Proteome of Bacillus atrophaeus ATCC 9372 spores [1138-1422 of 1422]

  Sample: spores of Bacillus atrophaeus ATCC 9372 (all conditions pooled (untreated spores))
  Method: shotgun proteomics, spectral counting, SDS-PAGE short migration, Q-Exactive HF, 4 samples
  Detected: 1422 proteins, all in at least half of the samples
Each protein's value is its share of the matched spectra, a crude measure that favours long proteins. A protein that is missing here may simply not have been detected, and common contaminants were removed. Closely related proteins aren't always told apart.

gene,name,share (ppm),seen in
BATR1942_10685,CorA-type Mg(2+) transporter,63,4/4
BATR1942_13120,Lipoprotein,63,4/4
BATR1942_14970,AraR,63,4/4
BATR1942_06220,Multidrug resistance protein,63,4/4
galT,Galactose-1-phosphate uridylyltransferase,63,4/4
BATR1942_06405,Polyketide synthase,63,4/4
BATR1942_06250,ACT domain-containing protein,63,4/4
BATR1942_18680,Deoxyadenosine/deoxycytidine kinase,63,4/4
BATR1942_00235,YdeO,63,4/4
BATR1942_02705,Methyl-accepting protein,63,3/4
BATR1942_04185,Cell wall oligopeptide ABC transporter (ATP binding protein),63,4/4
BATR1942_06315,Master regulator for biofilm formation,63,4/4
BATR1942_16630,DUF1934 domain-containing protein,63,4/4
BATR1942_01155,DUF421 domain-containing protein,63,4/4
BATR1942_17265,Putative 3-methyladenine DNA glycosylase,63,4/4
BATR1942_10860,Transcriptional regulator (Fur family) protein,63,4/4
BATR1942_13350,HTH-type transcriptional regulator,63,4/4
tmcAL,tRNA(Met) cytidine acetate ligase,63,3/4
BATR1942_04745,Beta-hydroxyacid dehydrogenase,63,4/4
BATR1942_16195,Forespore protein required for alternative engulfment,63,4/4
BATR1942_17670,Uncharacterized protein,63,4/4
BATR1942_12790,Cysteine synthase,63,4/4
BATR1942_05255,CAP domain-containing protein,63,3/4
BATR1942_06565,Knr4/Smi1-like domain-containing protein,63,4/4
BATR1942_09120,YpjC,63,4/4
BATR1942_10700,Transcriptional regulator of stress,63,3/4
BATR1942_12570,Bromoperoxidase,63,3/4
BATR1942_10355,Transcriptional regulator,63,4/4
BATR1942_09535,Signal peptidase I,63,4/4
hisI,Histidine biosynthesis bifunctional protein HisIE,63,4/4
BATR1942_06245,YmfJ,63,4/4
BATR1942_12780,Hydrolase,63,4/4
BATR1942_04815,YkuJ,63,4/4
BATR1942_10900,YqfN,63,4/4
BATR1942_03760,Glycosyltransferase,63,3/4
BATR1942_20475,Cystine ABC transporter (Permease),63,4/4
BATR1942_20235,Nucleotidyltransferase domain-containing protein,63,4/4
BATR1942_02115,Uncharacterized protein,63,4/4
BATR1942_14660,Na+/H+ antiporter,63,4/4
BATR1942_12995,ABC transporter ATP-binding protein,63,4/4
BATR1942_00905,"DNA-binding response regulator, luxR family protein",63,4/4
BATR1942_04705,Transcriptional antiterminator (BglG family) protein,63,4/4
BATR1942_12115,Carbon starvation protein CstA,63,3/4
BATR1942_08190,Molecular chaperone,63,4/4
BATR1942_09540,Nucleic-acid-binding protein containing Zn-ribbon domain (DUF2082),63,4/4
aroB,3-dehydroquinate synthase,63,4/4
menC,o-succinylbenzoate synthase,63,4/4
BATR1942_11790,dTTP/UTP pyrophosphatase,63,4/4
guaC,GMP reductase,63,4/4
BATR1942_17830,Two-component response regulator (YxdK),63,4/4
BATR1942_19700,TagF,63,4/4
BATR1942_15285,Gluconeogenesis factor,63,4/4
BATR1942_14325,Oxidoreductase with thioredoxin domain,62,3/4
mutM,Formamidopyrimidine-DNA glycosylase,62,4/4
BATR1942_06275,Penicillin-binding endopeptidase X,62,4/4
BATR1942_04395,YkoM,62,3/4
rpoY,DNA-directed RNA polymerase subunit epsilon,62,4/4
BATR1942_18915,Membrane protein of the forespore,62,4/4
thyA,Thymidylate synthase,62,4/4
BATR1942_09130,Spore formation membrane associated protein,62,4/4
BATR1942_16425,Protein-tyrosine-phosphatase,62,4/4
BATR1942_05720,L-serine deaminase,62,4/4
BATR1942_11550,YrvC,62,4/4
whiA,Probable cell division protein WhiA,62,4/4
mprF,Phosphatidylglycerol lysyltransferase,62,4/4
BATR1942_02550,K+/H+ antiporter for K+ efflux,62,4/4
BATR1942_05095,UPF0223 protein BATR1942_05095,62,4/4
BATR1942_17805,AMP-dependent synthetase and ligase,61,4/4
BATR1942_01615,DNA-3-methyladenine glycosylase II,61,4/4
BATR1942_11775,Cell shape-determining protein MreC,61,3/4
BATR1942_09640,HTH cro/C1-type domain-containing protein,61,3/4
BATR1942_01025,Probable transcriptional regulatory protein BATR1942_01025,61,4/4
BATR1942_16755,Metal-dependent phosphohydrolase,61,4/4
BATR1942_10090,ADP-ribose pyrophosphatase,61,4/4
BATR1942_09450,Factor required for cytochrome c synthesis,61,4/4
BATR1942_11805,tetrahydrofolate synthase,61,4/4
BATR1942_00465,Transcription regulator TrmB N-terminal domain-containing protein,61,4/4
BATR1942_08715,DUF2140 family protein,61,4/4
BATR1942_20250,Sodium/proline symporter,61,4/4
BATR1942_15205,DinB-like domain-containing protein,61,3/4
BATR1942_18250,ABC transporter ATP-binding protein,61,3/4
BATR1942_16525,Two-component response regulator,61,3/4
BATR1942_05745,Malonyl CoA-acyl carrier protein transacylase,60,2/4
BATR1942_11135,bis(5'-nucleosyl)-tetraphosphatase (symmetrical),47,4/4
trmB,tRNA (guanine-N(7)-)-methyltransferase,47,4/4
BATR1942_14865,Permease,47,4/4
BATR1942_02775,Iron(III) dicitrate-binding lipoprotein,47,4/4
miaB,tRNA-2-methylthio-N(6)-dimethylallyladenosine synthase,47,4/4
BATR1942_15710,LytC,47,3/4
BATR1942_18200,Uncharacterized protein,47,4/4
BATR1942_04700,LacI family transcriptional regulator,47,4/4
acoL,Dihydrolipoyl dehydrogenase,47,4/4
BATR1942_15920,Spore coat protein H,47,4/4
BATR1942_14855,HTH-type transcriptional regulator,47,3/4
BATR1942_11410,Putative pre-16S rRNA nuclease,47,3/4
BATR1942_06530,C-S lyase,47,3/4
BATR1942_10625,TasA,47,3/4
BATR1942_01580,Mechanosensitive ion channel,47,3/4
BATR1942_01735,"Catechol-2,3-dioxygenase subunit",47,3/4
BATR1942_01370,2-oxoglutarate/malate transporter,47,4/4
BATR1942_06380,Acetyl-S-AcpK beta-ketothioester polyketide intermediate transferase,47,3/4
BATR1942_00600,Anti-sigmaV factor,47,3/4
BATR1942_00480,Chaperone or protease,47,4/4
BATR1942_16415,UPF0340 protein BATR1942_16415,47,4/4
BATR1942_15425,Exported phosphohydrolase,47,4/4
BATR1942_12085,RNA methylase,47,4/4
BATR1942_04760,histidine kinase,47,3/4
dapF,Diaminopimelate epimerase,47,4/4
BATR1942_15295,YvcI,47,4/4
BATR1942_18650,YaaC,47,4/4
BATR1942_12975,Metabolite permease,47,4/4
BATR1942_10375,Citrate synthase,47,4/4
ispD,2-C-methyl-D-erythritol 4-phosphate cytidylyltransferase,47,4/4
BATR1942_20760,Hydrolase subunit antagonist of KipI,47,4/4
BATR1942_14605,Small acid-soluble spore protein J,47,4/4
BATR1942_11940,Phosphoesterase,47,3/4
BATR1942_10045,Fur family transcriptional regulator Fur,47,4/4
BATR1942_09100,Bacillithiol biosynthesis deacetylase BshB1,47,3/4
BATR1942_20925,EcsC family protein,47,4/4
BATR1942_08465,Oxidoreductase,47,4/4
BATR1942_02490,Small acid-soluble spore protein (Beta-type SASP),47,3/4
BATR1942_06800,HEAT repeat domain-containing protein,47,3/4
BATR1942_18395,Acetyltransferase,47,4/4
BATR1942_08410,DUF1806 family protein,47,4/4
BATR1942_05630,Putative regulatory protein BATR1942_05630,47,4/4
bioD,ATP-dependent dethiobiotin synthetase BioD,47,4/4
BATR1942_12530,Cysteine desulfurase,47,4/4
BATR1942_00620,MarR family transcriptional regulator,47,4/4
argR,Arginine repressor,47,4/4
BATR1942_15675,Hydrolase involved in teichuronic acid synthesis,46,3/4
BATR1942_08825,DUF2564 family protein,46,3/4
BATR1942_04955,DeoR family transcriptional regulator,46,3/4
BATR1942_14570,ABC transporter (ATP-binding protein),46,3/4
BATR1942_10210,N-deacylase,46,4/4
nth,Endonuclease III,46,4/4
BATR1942_15315,Efflux transporter (ATP-binding and permease protein),46,3/4
BATR1942_05830,Glycosyltransferase,46,4/4
BATR1942_09175,Prephenate dehydrogenase,46,4/4
serC,Phosphoserine aminotransferase,46,4/4
BATR1942_14625,Molybdate binding regulator,46,4/4
BATR1942_00910,N-acyl amino acid synthase FeeM catalytic core domain-containing protein,46,4/4
BATR1942_20765,IclR family transcriptional regulator,46,3/4
BATR1942_17510,ScoB,46,4/4
BATR1942_20215,Xylose isomerase-like TIM barrel domain-containing protein,46,3/4
BATR1942_10015,Anti-sigma F factor antagonist,46,4/4
BATR1942_11955,Germination protein gerM,46,4/4
spoVFB,Dipicolinate synthase subunit B,46,4/4
BATR1942_18770,YaaT,46,4/4
BATR1942_20515,Di-tripeptide-proton ABC symporter,46,3/4
BATR1942_04025,Glyoxalase/bleomycin resistance protein/dioxygenase,46,3/4
BATR1942_15755,CDP-glycerol:polyglycerol phosphate glycero-phosphotransferase (Poly(Glycerol phosphate) polymerase),46,4/4
BATR1942_07545,Bacteriophage SP-beta YorD domain-containing protein,46,4/4
BATR1942_04400,YkoN,46,4/4
BATR1942_15645,Signal transduction histidine-protein kinase/phosphatase DegS,46,3/4
BATR1942_03010,asparagine synthase (glutamine-hydrolyzing),46,3/4
BATR1942_08295,DNA helicase RecQ,46,3/4
BATR1942_20425,Surfactin synthetase,46,3/4
BATR1942_02745,Long-chain-fatty-acid--CoA ligase,46,3/4
BATR1942_05480,Purine nucleoside phosphorylase,46,3/4
BATR1942_12655,Acetoin utilization protein AcuA,32,4/4
BATR1942_19735,YbfE,32,4/4
BATR1942_20195,Amino acid transporter,32,4/4
BATR1942_11060,Heme chaperone HemW,32,4/4
BATR1942_00640,PD40 domain-containing protein,32,4/4
sbcD,Nuclease SbcCD subunit D,32,4/4
BATR1942_05235,"Cytochrome c oxidase, subunit IVB",32,4/4
tdk,Thymidine kinase,32,4/4
BATR1942_14295,Methionine ABC transporter (ATP-binding protein),32,4/4
BATR1942_00290,PTS mannose-specific enzyme IIBCA component,32,4/4
BATR1942_13075,Hydrolase,32,4/4
BATR1942_09250,Heptaprenyl diphosphate synthase component I,32,4/4
queC,7-cyano-7-deazaguanine synthase,32,4/4
rpoE,Probable DNA-directed RNA polymerase subunit delta,32,4/4
BATR1942_12725,Thiol-disulfide oxidoreductase with thioredoxin domain,32,4/4
BATR1942_14020,DUF72 domain-containing protein,32,3/4
iolA,Malonate-semialdehyde dehydrogenase,32,3/4
sigI,RNA polymerase sigma factor SigI,32,3/4
BATR1942_08640,Alanine racemase,32,3/4
BATR1942_11365,DUF1510 domain-containing protein,32,3/4
mutS,DNA mismatch repair protein MutS,32,4/4
BATR1942_00120,DUF4263 domain-containing protein,32,4/4
BATR1942_15845,Spore germination protein KA,32,3/4
BATR1942_12825,Glycine betaine transporter,32,4/4
mraY,Phospho-N-acetylmuramoyl-pentapeptide-transferase,32,4/4
BATR1942_06170,Dipicolinate synthase subunit A,32,4/4
BATR1942_14405,Metalloregulation DNA-binding stress protein,32,3/4
hisB,Imidazoleglycerol-phosphate dehydratase,32,4/4
BATR1942_13860,Integral inner membrane protein,32,4/4
BATR1942_12810,Pseudouridine synthase,32,4/4
BATR1942_17385,Efflux transporter,32,3/4
BATR1942_01380,Collagen-like protein,32,4/4
moaC,Cyclic pyranopterin monophosphate synthase,32,3/4
BATR1942_01550,YfkI,32,4/4
BATR1942_15420,Transcriptional regulator (GntR family) protein,32,4/4
BATR1942_12465,Molybdenum cofactor biosynthesis protein B,31,4/4
BATR1942_18280,Regulator of YycFG,31,3/4
priA,Replication restart protein PriA,31,4/4
BATR1942_03135,YitI,31,4/4
BATR1942_01365,N-acetyltransferase domain-containing protein,31,4/4
BATR1942_08305,General stress protein,31,3/4
BATR1942_03380,DUF4015 domain-containing protein,31,4/4
BATR1942_01720,Maltose and maltodextrin ABC transporter subunit ATP-binding protein,31,3/4
BATR1942_08265,Two-component response regulator (DesK),31,4/4
BATR1942_01975,Spore coat protein,31,4/4
BATR1942_16745,Amino acid transporter,31,4/4
BATR1942_11650,Carbohydrate deacetylase,31,3/4
BATR1942_14960,CggR,31,4/4
BATR1942_05470,Acetylornithine deacetylase,31,4/4
BATR1942_12980,ABC transporter (ATP-binding protein),31,4/4
BATR1942_00215,PhzF family phenazine biosynthesis protein,31,4/4
BATR1942_05250,Oxidoreductase,31,4/4
BATR1942_08930,ATP-dependent helicase,31,4/4
trmD,tRNA (guanine-N(1)-)-methyltransferase,31,4/4
BATR1942_04160,Dipeptide ABC transporter ATP-binding protein,31,3/4
BATR1942_09155,YpiF,31,3/4
BATR1942_17775,YxeI,31,3/4
BATR1942_12175,Glutamyl-tRNA(Gln) amidotransferase subunit A,31,3/4
BATR1942_04740,Methyl-accepting chemotaxis protein,31,4/4
BATR1942_19605,Bacitracin synthetase 1,31,2/4
plsY,Glycerol-3-phosphate acyltransferase,31,2/4
dnaE,DNA polymerase III subunit alpha,31,3/4
BATR1942_03515,Spore coat protein (Outermost layer),31,3/4
BATR1942_06425,DUF2577 domain-containing protein,31,3/4
BATR1942_07215,Plipastatin synthetase,31,3/4
fliW,Flagellar assembly factor FliW,31,3/4
BATR1942_13025,Fe-S oxidoreductase,31,3/4
BATR1942_09010,DUF2515 domain-containing protein,31,3/4
BATR1942_14255,Iron-sulfur cluster assembly scaffold protein,31,3/4
BATR1942_20610,Iron-siderophore ABC transporter (ATP-binding protein),31,3/4
BATR1942_06655,Phage receptor protein,31,3/4
BATR1942_17330,ABC membrane transporter (ATP-binding protein) required for cytochrome bd function,31,3/4
BATR1942_20800,Transcriptional regulator MtlR,31,3/4
BATR1942_05795,YlqD,31,3/4
BATR1942_11390,Hydrolase,31,3/4
BATR1942_16075,Phosphatase,31,3/4
BATR1942_08470,Hydrolase,31,3/4
BATR1942_13070,YtmB,31,3/4
mrnC,Mini-ribonuclease 3,31,3/4
BATR1942_09575,Resolvase domain protein,31,3/4
BATR1942_06875,DUF1835 domain-containing protein,31,3/4
BATR1942_16830,"dTDP-glucose 4,6-dehydratase",31,3/4
nrdR,Transcriptional repressor NrdR,31,3/4
BATR1942_20320,Assimilatory nitrate reductase electron transfer subunit,31,3/4
mntR,HTH-type transcriptional regulator MntR,31,3/4
BATR1942_14850,Quaternary amine transport ATP-binding protein,31,3/4
BATR1942_16045,Tyrosine-protein phosphatase,31,3/4
BATR1942_08725,Assembly factor BSco of the Cu(A) site of cytochrome c oxidase,31,3/4
BATR1942_16095,YwpF,31,3/4
BATR1942_19005,2-amino-4-hydroxy-6-hydroxymethyldihydropteridine diphosphokinase,31,3/4
BATR1942_13400,Integral inner membrane protein,31,3/4
BATR1942_10085,YqxK,31,3/4
rpoZ,DNA-directed RNA polymerase subunit omega,31,3/4
mtnD,Acireductone dioxygenase,31,3/4
BATR1942_15500,Topological determinant of cell division,31,3/4
BATR1942_10835,Motility protein,31,3/4
BATR1942_06015,Chemotaxis protein CheA,30,2/4
BATR1942_06705,DinB family protein,30,2/4
thiE,Thiamine-phosphate synthase,30,2/4
BATR1942_03510,Spore outer coat protein,30,2/4
addB,ATP-dependent helicase/deoxyribonuclease subunit B,16,2/4
BATR1942_02485,NADH-flavin oxidoreductase,16,2/4
BATR1942_11425,Permease,16,2/4
BATR1942_10430,DNA repair protein RecN,16,2/4
lipL,Octanoyl-[GcvH]:protein N-octanoyltransferase,16,2/4
BATR1942_04155,Dipeptide ABC transporter permease,16,2/4
mtnW,"2,3-diketo-5-methylthiopentyl-1-phosphate enolase",16,2/4
rhaA,L-rhamnose isomerase,16,2/4
BATR1942_15875,Ribose ABC transporter (ATP-binding protein),16,2/4
BATR1942_16740,Transcriptional regulator (MarR family) protein,16,2/4
BATR1942_19695,"Glycosyl transferase, group 1",16,2/4
BATR1942_08145,Nuclease inhibitor,16,2/4
BATR1942_20575,Catabolic enzyme,16,2/4
nrdF,Ribonucleoside-diphosphate reductase subunit beta,16,2/4
BATR1942_13800,"Siderophore 2,3-dihydroxybenzoate-glycine-threonine trimeric ester bacillibactin synthetase",16,2/4
BATR1942_04915,Molybdenum cofactor biosynthesis protein MoaE,16,2/4
BATR1942_01315,RapI,16,2/4
buk,Probable butyrate kinase,16,2/4
BATR1942_16070,ATP-binding SNF2 helicase or protein kinase,16,2/4
hisZ,ATP phosphoribosyltransferase regulatory subunit,16,2/4
rpsU,Small ribosomal subunit protein bS21,15,2/4
BATR1942_10195,"Metabolite dehydrogenase, NAD-binding protein",15,2/4
BATR1942_04135,"Membrane bound serine protease Do, quality control protease (Heat-shock protein)",15,2/4
BATR1942_17755,Transcriptional regulator,15,2/4
fapR,Transcription factor FapR,15,2/4
BATR1942_09275,Lipoprotein,15,2/4